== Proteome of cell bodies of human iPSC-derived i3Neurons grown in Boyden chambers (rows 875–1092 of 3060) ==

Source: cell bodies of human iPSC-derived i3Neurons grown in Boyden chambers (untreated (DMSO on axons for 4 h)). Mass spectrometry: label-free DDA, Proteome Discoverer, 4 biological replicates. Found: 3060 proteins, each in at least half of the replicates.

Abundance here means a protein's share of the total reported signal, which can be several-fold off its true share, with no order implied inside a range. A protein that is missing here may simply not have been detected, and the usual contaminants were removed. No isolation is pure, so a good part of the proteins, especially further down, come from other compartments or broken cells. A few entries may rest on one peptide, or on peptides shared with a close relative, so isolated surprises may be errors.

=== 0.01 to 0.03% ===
- AASDHPPT – L-aminoadipate-semialdehyde dehydrogenase-phosphopantetheinyl transferase
- ABHD10 – Palmitoyl-protein thioesterase ABHD10, mitochondrial
- ACAA2 – 3-ketoacyl-CoA thiolase, mitochondrial
- ACADVL – Very long-chain specific acyl-CoA dehydrogenase, mitochondrial
- ACP2 – Lysosomal acid phosphatase
- ACTB – Actin, cytoplasmic 1
- ACTG1 – Actin, cytoplasmic 2
- AGK – Acylglycerol kinase, mitochondrial
- AGPAT4 – 1-acyl-sn-glycerol-3-phosphate acyltransferase delta
- AHSA1 – Activator of 90 kDa heat shock protein ATPase homolog 1
- AK2 – Adenylate kinase 2, mitochondrial
- AK3 – GTP:AMP phosphotransferase AK3, mitochondrial
- AKR1C1 – Aldo-keto reductase family 1 member C1
- AMPH – Amphiphysin
- ANP32B – Acidic leucine-rich nuclear phosphoprotein 32 family member B
- ANXA2 – Annexin A2
- AP2S1 – AP-2 complex subunit sigma
- APP – Amyloid-beta precursor protein
- ARCN1 – Coatomer subunit delta
- ARF5 – ADP-ribosylation factor 5
- ARHGAP35 – Rho GTPase-activating protein 35
- ASAH1 – Acid ceramidase
- ATAD3A – ATPase family AAA domain-containing protein 3A
- ATP2B1 – Plasma membrane calcium-transporting ATPase 1
- ATP6V0C – V-type proton ATPase 16 kDa proteolipid subunit c
- ATP9A – Probable phospholipid-transporting ATPase IIA
- BUB3 – Mitotic checkpoint protein BUB3
- CACYBP – Calcyclin-binding protein
- CADM2 – Cell adhesion molecule 2
- CADPS – Calcium-dependent secretion activator 1
- CARM1 – Histone-arginine methyltransferase CARM1
- CBX1 – Chromobox protein homolog 1
- CCAR1 – Cell division cycle and apoptosis regulator protein 1
- CD47 – Leukocyte surface antigen CD47
- CD63 – CD63 antigen
- CHCHD3 – MICOS complex subunit MIC19
- CLASP2 – CLIP-associating protein 2
- CLCN6 – H(+)/Cl(-) exchange transporter 6
- COPS5 – COP9 signalosome complex subunit 5
- COPS6 – COP9 signalosome complex subunit 6
- COX6C – Cytochrome c oxidase subunit 6C
- COX7A2 – Cytochrome c oxidase subunit 7A2, mitochondrial
- CPNE1 – Copine-1
- CSNK1A1 – Casein kinase I isoform alpha
- CTPS1 – CTP synthase 1
- CTTN – Src substrate cortactin
- CUL4B – Cullin-4B
- CYB5B – Cytochrome b5 type B
- CYRIB – CYFIP-related Rac1 interactor B
- DDX46 – Probable ATP-dependent RNA helicase DDX46
- DEK – Protein DEK
- DMXL2 – DmX-like protein 2
- DYNC1LI2 – Cytoplasmic dynein 1 light intermediate chain 2
- EIF2S3 – Eukaryotic translation initiation factor 2 subunit 3
- EIF3D – Eukaryotic translation initiation factor 3 subunit D
- EIF3M – Eukaryotic translation initiation factor 3 subunit M
- EIF5 – Eukaryotic translation initiation factor 5
- EMC1 – ER membrane protein complex subunit 1
- EML4 – Echinoderm microtubule-associated protein-like 4
- EWSR1 – RNA-binding protein EWS
- EXOC4 – Exocyst complex component 4
- FABP5 – Fatty acid-binding protein 5
- FAHD1 – Oxaloacetate tautomerase FAHD1, mitochondrial
- FKBP1A – Peptidyl-prolyl cis-trans isomerase FKBP1A
- FLOT1 – Flotillin-1
- FLOT2 – Flotillin-2
- FMNL2 – Formin-like protein 2
- FTH1 – Ferritin heavy chain
- G3BP2 – Ras GTPase-activating protein-binding protein 2
- GBA1 – Lysosomal acid glucosylceramidase
- GCN1 – Stalled ribosome sensor GCN1
- GDPD1 – Lysophospholipase D GDPD1
- GNB2 – Guanine nucleotide-binding protein G(I)/G(S)/G(T) subunit beta-2
- GPC2 – Glypican-2
- GPRIN1 – G protein-regulated inducer of neurite outgrowth 1
- GRB2 – Growth factor receptor-bound protein 2
- GRK2 – Beta-adrenergic receptor kinase 1
- H1-1 – Histone H1.1
- H1-3 – Histone H1.3
- H2BC26 – Histone H2B type 3-B
- H3C15 – Histone H3.2
- HDGF – Hepatoma-derived growth factor
- HDGFL3 – Hepatoma-derived growth factor-related protein 3
- IDH3A – Isocitrate dehydrogenase [NAD] subunit alpha, mitochondrial
- IMPDH2 – Inosine-5'-monophosphate dehydrogenase 2
- KIDINS220 – Kinase D-interacting substrate of 220 kDa
- LAMP2 – Lysosome-associated membrane glycoprotein 2
- LANCL1 – Glutathione S-transferase LANCL1
- LENG9 – Leukocyte receptor cluster member 9
- LRP1 – Prolow-density lipoprotein receptor-related protein 1
- LRRC59 – Leucine-rich repeat-containing protein 59
- MAP1S – Microtubule-associated protein 1S
- MAP6 – Microtubule-associated protein 6
- MARCKSL1 – MARCKS-related protein
- MGST3 – Glutathione S-transferase 3, mitochondrial
- MT-ND4 – NADH-ubiquinone oxidoreductase chain 4
- NAGLU – Alpha-N-acetylglucosaminidase
- NCDN – Neurochondrin
- NCSTN – Nicastrin
- NDUFA10 – NADH dehydrogenase [ubiquinone] 1 alpha subcomplex subunit 10, mitochondrial
- NDUFA13 – NADH dehydrogenase [ubiquinone] 1 alpha subcomplex subunit 13
- NEDD4L – E3 ubiquitin-protein ligase NEDD4-like
- NIPSNAP3A – Protein NipSnap homolog 3A
- NLN – Neurolysin, mitochondrial
- NME2 – Nucleoside diphosphate kinase B
- NUP210 – Nuclear pore membrane glycoprotein 210
- OCIAD1 – OCIA domain-containing protein 1
- OCIAD2 – OCIA domain-containing protein 2
- OSBP – Oxysterol-binding protein 1
- PAICS – Bifunctional phosphoribosylaminoimidazole carboxylase/phosphoribosylaminoimidazole succinocarboxamide synthetase
- PAK1 – Serine/threonine-protein kinase PAK 1
- PCCA – Propionyl-CoA carboxylase alpha chain, mitochondrial
- PELP1 – Proline-, glutamic acid- and leucine-rich protein 1
- PGAP1 – GPI inositol-deacylase
- PGLS – 6-phosphogluconolactonase
- PLCG1 – 1-phosphatidylinositol 4,5-bisphosphate phosphodiesterase gamma-1
- PPM1A – Protein phosphatase 1A
- PPP2R5D – Serine/threonine-protein phosphatase 2A 56 kDa regulatory subunit delta isoform
- PRKRA – Interferon-inducible double-stranded RNA-dependent protein kinase activator A
- PRPH – Peripherin
- PSMD8 – 26S proteasome non-ATPase regulatory subunit 8
- PTMA – Prothymosin alpha
- PUF60 – Poly(U)-binding-splicing factor PUF60
- RAB21 – Ras-related protein Rab-21
- RAB3A – Ras-related protein Rab-3A
- RAB5B – Ras-related protein Rab-5B
- RAB5C – Ras-related protein Rab-5C
- RAB6A – Ras-related protein Rab-6A
- RAB6B – Ras-related protein Rab-6B
- RANBP1 – Ran-specific GTPase-activating protein
- RCN2 – Reticulocalbin-2
- RPL29 – Large ribosomal subunit protein eL29
- RPS25 – Small ribosomal subunit protein eS25
- RPS27 – Small ribosomal subunit protein eS27
- SAMM50 – Sorting and assembly machinery component 50 homolog
- SAR1A – Small COPII coat GTPase SAR1A
- SARNP – SAP domain-containing ribonucleoprotein
- SDHA – Succinate dehydrogenase [ubiquinone] flavoprotein subunit, mitochondrial
- SEC24C – Protein transport protein Sec24C
- SEPTIN6 – Septin-6
- SERBP1 – SERPINE1 mRNA-binding protein 1
- SH3GLB1 – Endophilin-B1
- SHTN1 – Shootin-1
- SLC25A22 – Mitochondrial glutamate carrier 1
- SLIT2 – Slit homolog 2 protein
- SMARCA5 – SWI/SNF-related matrix-associated actin-dependent regulator of chromatin subfamily A member 5
- SNRPA – U1 small nuclear ribonucleoprotein A
- SNRPA1 – U2 small nuclear ribonucleoprotein A'
- SNRPE – Small nuclear ribonucleoprotein E
- SRP9 – Signal recognition particle 9 kDa protein
- SRRT – Serrate RNA effector molecule homolog
- SSR1 – Translocon-associated protein subunit alpha
- TFG – Protein TFG
- TIMM44 – Mitochondrial import inner membrane translocase subunit TIM44
- TMED2 – Transmembrane emp24 domain-containing protein 2
- TMED9 – Transmembrane emp24 domain-containing protein 9
- TMOD2 – Tropomodulin-2
- TPM4 – Tropomyosin alpha-4 chain
- UBA2 – SUMO-activating enzyme subunit 2
- UBE2O – (E3-independent) E2 ubiquitin-conjugating enzyme
- UPF1 – Regulator of nonsense transcripts 1
- VBP1 – Prefoldin subunit 3
- VPS26B – Vacuolar protein sorting-associated protein 26B
- VPS29 – Vacuolar protein sorting-associated protein 29
- WDR47 – WD repeat-containing protein 47
- XPNPEP1 – Xaa-Pro aminopeptidase 1
- XPO5 – Exportin-5
- XPO7 – Exportin-7

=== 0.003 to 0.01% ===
- ADAM11 – Disintegrin and metalloproteinase domain-containing protein 11
- ALDH2 – Aldehyde dehydrogenase, mitochondrial
- ATP6V1D – V-type proton ATPase subunit D
- CALU – Calumenin
- CD276 – CD276 antigen
- CDIPT – CDP-diacylglycerol--inositol 3-phosphatidyltransferase
- CNOT1 – CCR4-NOT transcription complex subunit 1
- CTNND1 – Catenin delta-1
- CUL1 – Cullin-1
- DAD1 – Dolichyl-diphosphooligosaccharide--protein glycosyltransferase subunit DAD1
- DBNL – Drebrin-like protein
- DNAJC13 – DnaJ homolog subfamily C member 13
- EIF2S1 – Eukaryotic translation initiation factor 2 subunit 1
- ERO1A – ERO1-like protein alpha
- ESYT1 – Extended synaptotagmin-1
- FUCA1 – Tissue alpha-L-fucosidase
- GABARAPL2 – Gamma-aminobutyric acid receptor-associated protein-like 2
- GMPS – GMP synthase [glutamine-hydrolyzing]
- GNG2 – Guanine nucleotide-binding protein G(I)/G(S)/G(O) subunit gamma-2
- GPHN – Gephyrin
- IMPA1 – Inositol monophosphatase 1
- KCTD8 – BTB/POZ domain-containing protein KCTD8
- LAP3 – Cytosol aminopeptidase
- LMAN2 – Vesicular integral-membrane protein VIP36
- MAPK1 – Mitogen-activated protein kinase 1
- MLEC – Malectin
- MPDU1 – Mannose-P-dolichol utilization defect 1 protein
- MT-ATP6 – ATP synthase F(0) complex subunit a
- NAE1 – NEDD8-activating enzyme E1 regulatory subunit
- NANS – N-acetylneuraminate-9-phosphate synthase
- NDUFA4 – Cytochrome c oxidase subunit NDUFA4
- NDUFV2 – NADH dehydrogenase [ubiquinone] flavoprotein 2, mitochondrial
- NUP93 – Nuclear pore complex protein Nup93
- PFAS – Phosphoribosylformylglycinamidine synthase
- PHPT1 – 14 kDa phosphohistidine phosphatase
- PIN1 – Peptidyl-prolyl cis-trans isomerase NIMA-interacting 1
- RNH1 – Ribonuclease inhibitor
- RPLP1 – Large ribosomal subunit protein P1
- SARM1 – NAD(+) hydrolase SARM1
- SLC25A12 – Electrogenic aspartate/glutamate antiporter SLC25A12, mitochondrial
- SMC1A – Structural maintenance of chromosomes protein 1A
- SUCLG1 – Succinate--CoA ligase [ADP/GDP-forming] subunit alpha, mitochondrial
- TBCD – Tubulin-specific chaperone D
- TMEM33 – Transmembrane protein 33
- TMX4 – Thioredoxin-related transmembrane protein 4
- TOMM22 – Mitochondrial import receptor subunit TOM22 homolog
- TPP2 – Tripeptidyl-peptidase 2
- UBE3A – Ubiquitin-protein ligase E3A
- USP24 – Ubiquitin carboxyl-terminal hydrolase 24
- VAPB – Vesicle-associated membrane protein-associated protein B/C